# Canis lupus RNA helicase (DDX6)

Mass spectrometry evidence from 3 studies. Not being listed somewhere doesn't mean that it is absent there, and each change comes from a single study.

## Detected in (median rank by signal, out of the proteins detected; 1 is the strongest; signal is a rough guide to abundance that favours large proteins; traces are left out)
- endothelial colony-forming cells	no. 600 of 7200 (1 study)
- mammary tumor	no. 860 of 2000 (1 study)

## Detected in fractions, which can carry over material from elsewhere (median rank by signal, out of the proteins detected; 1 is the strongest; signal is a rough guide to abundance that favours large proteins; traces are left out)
- dog uterine stromal cells, extracellular vesicles	no. 540 of 2200 (1 study)